Title: APZ42_023760 (Putative Glutathione S-transferase theta-1) in Daphnia magna

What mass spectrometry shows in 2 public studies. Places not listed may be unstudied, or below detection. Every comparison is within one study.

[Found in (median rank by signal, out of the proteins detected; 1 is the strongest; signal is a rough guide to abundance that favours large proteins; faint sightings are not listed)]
  gut [rank 930 of 5000 (1 study)]
  whole body [rank 1400 of 4400 (1 study)]
  whole organism [rank 1500 of 2300 (1 study)]